**ACTN4, Actinin alpha 4 in Canis lupus**

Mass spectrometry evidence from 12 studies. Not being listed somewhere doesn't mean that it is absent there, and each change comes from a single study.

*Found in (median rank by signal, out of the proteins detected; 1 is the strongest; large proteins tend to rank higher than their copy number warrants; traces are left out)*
MDCK cells (Canis lupus familiaris with Influenza A virus)	#38 of 1300 (1 study)
SI-6 cells (Canis lupus familiaris with Influenza A virus)	#39 of 1300 (1 study)
mammary tumor	#50 of 2000 (1 study)
endothelial colony-forming cells	#130 of 7200 (1 study)
mammary gland stroma	#99 of 160 (1 study)
cerebrospinal fluid	#660 of 1000 (1 study)

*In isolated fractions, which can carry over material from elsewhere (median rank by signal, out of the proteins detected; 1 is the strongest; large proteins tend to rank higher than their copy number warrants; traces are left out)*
MDCK cells, extracellular vesicles	#10 of 570 (1 study)
adipose-derived mesenchymal stem cells, culture medium	#24 of 580 (2 studies, 17 to 30)
ileum, mucus	#75 of 3100 (1 study)
jejunum, mucus	#88 of 3500 (1 study)
cecum, mucus	#86 of 2700 (1 study)
distal colon, mucus	#110 of 3600 (1 study)
duodenum, mucus	#110 of 3300 (1 study)
proximal colon, mucus	#110 of 3200 (1 study)
dog uterine stromal cells, extracellular vesicles	#370 of 2200 (1 study)
cerebrospinal fluid, SEC fraction 5	#330 of 1200 (1 study)

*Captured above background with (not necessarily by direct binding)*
claudin 14 pull-down vs GFP alone, in anti-GFP pull-downs from MDCK-C7 cells expressing tagged human claudins or GFP: 2.6x (n=4)
claudin 24 pull-down vs GFP alone, in anti-GFP pull-downs from MDCK-C7 cells expressing tagged human claudins or GFP: 2.2x (n=4)
Pals1-APEX2-EGFP with H2O2 (0 min) vs no-peroxide control, in streptavidin pull-downs of APEX2 proximity-labelled proteins from MDCK-II cells: 24x (n=3)

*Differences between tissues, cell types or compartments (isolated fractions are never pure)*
SEC fraction 3 (EV-enriched) vs intact CSF, in pooled cerebrospinal fluid from dogs: 4.4x higher (n=3)